Vesicle transport through interaction with t-SNAREs homolog 1A (Vti1a), Rattus norvegicus [Q9JI51]

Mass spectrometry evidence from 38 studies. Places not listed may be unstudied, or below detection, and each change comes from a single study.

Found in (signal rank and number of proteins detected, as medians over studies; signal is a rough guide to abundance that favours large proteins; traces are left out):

R28 cells; #600 of 4200 (1 study)
lateral septum; #1400 of 3800 (1 study)
medial prefrontal cortex; #1600 of 4500 (1 study)
spinal cord; #1800 of 5500 (4 studies, 1500 to 3000)
nucleus accumbens; #2200 of 5900 (2 studies, 1900 to 2500)
cerebral cortex; #2000 of 3900 (1 study)
NR8383 cells; #2500 of 6000 (1 study)
hippocampus; #2600 of 5600 (5 studies, 2400 to 3200)
spleen; #1800 of 2600 (1 study)
liver; #2300 of 4100 (3 studies, 1300 to 2900)
cardiomyocytes; #2300 of 4000 (1 study)
cultured neuronal cells; #2900 of 6300 (1 study)
lung; #3200 of 7600 (2 studies, 3200 to 3300)
bone marrow mesenchymal stromal cells; #3400 of 7300 (1 study)
cortical neurons; #2700 of 4700 (1 study)
right atrium; #3000 of 5700 (1 study)
INS-1 cells; #3100 of 5000 (1 study)
left atrium; #3200 of 5600 (1 study)
cerebellum molecular layer; #3200 of 5100 (1 study)
right ventricle; #3400 of 5300 (1 study)
heart; #3800 of 6500 (2 studies, 3300 to 4300)
left ventricle; #3400 of 5400 (1 study)
glomerulus; #3800 of 6200 (1 study)
cerebellar white matter; #3400 of 4900 (1 study)
frontal cortex; #3900 of 5800 (2 studies, 3100 to 4600)
neurointermediate lobe of pituitary; #4500 of 7400 (2 studies, 3600 to 5300)
INS-1E cells; #5400 of 10000 (1 study)

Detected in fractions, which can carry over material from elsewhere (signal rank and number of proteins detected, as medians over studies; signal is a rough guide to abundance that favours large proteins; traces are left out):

brain, synaptic vesicles; #200 of 3200 (1 study)
L6 myoblasts, membranes; #500 of 6200 (1 study)

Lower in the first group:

1 day of differentiation vs undifferentiated myoblasts [membrane-enriched fraction of rat L6 myoblast cell line differentiated into myotubes]: 1.3x (n=3)
3 days of differentiation vs undifferentiated myoblasts [membrane-enriched fraction of rat L6 myoblast cell line differentiated into myotubes]: 1.3x (n=3)
morphine (10 mg/kg daily, 10 days) vs saline control [liver microsomal fraction of adult male Wistar rats]: 1.7x (n=3)

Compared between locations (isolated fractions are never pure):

synaptic vesicle fraction vs synaptosome fraction [Rattus norvegicus brain]: 6.2x higher (n=3)
cytoplasm vs total lysate [Rattus norvegicus INS-1E cells]: 3.5x lower (n=3)